== CL 18:1_18:1_18:1_18:2 ==

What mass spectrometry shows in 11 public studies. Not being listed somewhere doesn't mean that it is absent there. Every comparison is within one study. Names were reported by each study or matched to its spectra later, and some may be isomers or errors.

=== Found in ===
right ventricle (Ovis aries): 2 studies
1771 cells (Canis lupus familiaris): 1 study
Abram cells (Canis lupus familiaris): 1 study
Angus cells (Canis lupus familiaris): 1 study
Bliley cells (Canis lupus familiaris): 1 study
C2 cells (Canis lupus familiaris): 1 study
CML10C2 cells (Canis lupus familiaris): 1 study
CML6M cells (Canis lupus familiaris): 1 study
CMT12 cells (Canis lupus familiaris): 1 study
CMT27 cells (Canis lupus familiaris): 1 study
CTAC cells (Canis lupus familiaris): 1 study
Cindy-HSA cells (Canis lupus familiaris): 1 study
D17 cells (Canis lupus familiaris): 1 study
DH82 cells (Canis lupus familiaris): 1 study
Den-HSA cells (Canis lupus familiaris): 1 study
Gracie cells (Canis lupus familiaris): 1 study
HMPOS cells (Canis lupus familiaris): 1 study
Jones cells (Canis lupus familiaris): 1 study
Kinsey cells (Canis lupus familiaris): 1 study
McKinley cells (Canis lupus familiaris): 1 study
Moresco cells (Canis lupus familiaris): 1 study
Nike cells (Canis lupus familiaris): 1 study
OS24 cells (Canis lupus familiaris): 1 study
OSA8 cells (Canis lupus familiaris): 1 study
PARKS cells (Canis lupus familiaris): 1 study
SB cells (Canis lupus familiaris): 1 study
STSA-1 cells (Canis lupus familiaris): 1 study
Tyler1 cells (Canis lupus familiaris): 1 study
Tyler2 cells (Canis lupus familiaris): 1 study
Yamane cells (Canis lupus familiaris): 1 study
whole body (Haemonchus contortus): 1 study
A549 cells (Homo sapiens): 1 study
A549 cells (Homo sapiens with Rickettsia parkeri): 1 study
MIA PaCa-2 cells (Homo sapiens): 1 study
adrenal gland (Mus musculus): 1 study
brain (Mus musculus): 1 study
eye (Mus musculus): 1 study
small intestine (Mus musculus): 1 study
testis (Mus musculus): 1 study
lung airways (Mus musculus): 1 study
adipose tissue (Mus musculus): 1 study
white adipose tissue (Mus musculus): 1 study
bone marrow-derived macrophages (Mus musculus): 1 study

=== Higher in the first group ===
testis of 8-10 week old male C57BL/6J mice; Fads2 knockout vs wild type: 1.6x (n=3)